Sus scrofa TMBIM1, Transmembrane BAX inhibitor motif containing 1

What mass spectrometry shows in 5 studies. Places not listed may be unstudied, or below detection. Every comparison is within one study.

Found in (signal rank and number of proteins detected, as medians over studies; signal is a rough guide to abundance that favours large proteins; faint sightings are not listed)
* lung — no. 1900 of 6100 (1 study)
* lung — no. 1800 of 4600 (1 study)
* anterior pituitary cells — no. 3800 of 6400 (1 study)
* pancreatic ductal organoids — no. 4500 of 8300 (1 study)

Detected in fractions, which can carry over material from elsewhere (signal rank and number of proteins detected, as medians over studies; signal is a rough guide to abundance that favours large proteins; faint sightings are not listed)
* seminal plasma, extracellular vesicles — no. 430 of 1800 (1 study)